# Proteins co-purifying with R103H versus wild-type FLAG-POLR3B in human HEK293 cells, 11 h after transfection

POLR3B is the second-largest subunit of RNA polymerase III, which makes tRNAs, 5S rRNA and other small RNAs. Biallelic variants such as R103H in POLR3B cause POLR3-related (4H) hypomyelinating leukodystrophy. FLAG-tagged wild-type or R103H POLR3B was transiently expressed in HEK293 cells and pulled down with anti-FLAG beads 11 h after transfection, so the co-purifying proteins report how far the tagged subunit has been incorporated into the polymerase.

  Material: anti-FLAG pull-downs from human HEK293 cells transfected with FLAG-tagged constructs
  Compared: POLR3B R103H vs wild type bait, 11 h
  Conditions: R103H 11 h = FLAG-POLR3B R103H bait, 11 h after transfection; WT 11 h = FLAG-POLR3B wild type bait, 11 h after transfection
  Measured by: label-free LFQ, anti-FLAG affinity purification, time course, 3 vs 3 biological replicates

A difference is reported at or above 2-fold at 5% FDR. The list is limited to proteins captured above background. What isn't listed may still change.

Of 646 proteins tested, none was higher and 1 lower in “R103H 11 h” than in “WT 11 h”.

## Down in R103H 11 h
  POLR1D – DNA-directed RNA polymerases I and III subunit RPAC2 [P0DPB6]  3.9×

POLR1D, recovered less with the R103H bait, is a small subunit shared by RNA polymerases I and III that pairs with POLR1C. In the assembled enzyme that pair contacts POLR3B, so its lower recovery with the R103H bait points to a defect at this interface. This is a measure of binding to an overexpressed bait, not of how much of each protein the cells contain.